**Caenorhabditis elegans daf-25 Dauer abnormal formation protein 25 [Q9N3Q8]**

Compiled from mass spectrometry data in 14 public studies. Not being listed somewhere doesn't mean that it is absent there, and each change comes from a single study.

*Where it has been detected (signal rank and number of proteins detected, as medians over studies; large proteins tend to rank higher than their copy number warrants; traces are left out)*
  whole animal; rank 2800 of 5500 (2 studies, 2300 to 3300)
  whole body; rank 2700 of 5200 (5 studies, 2500 to 3700)
  whole organism; rank 2800 of 4800 (4 studies, 2300 to 3100)
  young adult; rank 3000 of 5200 (2 studies, 2400 to 3600)
  L4 larva; rank 3900 of 6000 (1 study)

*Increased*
  insoluble fraction of lysate from non-synchronized hsp-17 deletion Caenorhabditis elegans heated at 37 °C; added Sip1 vs no added chaperone: 1.7x (n=4)

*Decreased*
  whole adult C. elegans worms; day 5 vs day 1 of adulthood, wild type: 2.8x (n=4)

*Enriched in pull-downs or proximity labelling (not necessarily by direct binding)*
  antiserum co-immunoprecipitations from lysate of mixed-stage Caenorhabditis elegans worms; Sip1 pull-down vs pre-immune serum control, at 37 °C: quantified only in Sip1 37 °C (n=3)
  antiserum co-immunoprecipitations from lysate of mixed-stage Caenorhabditis elegans worms; Hsp16.2 pull-down vs pre-immune serum control, at 37 °C: quantified only in Hsp16.2 37 °C (n=3)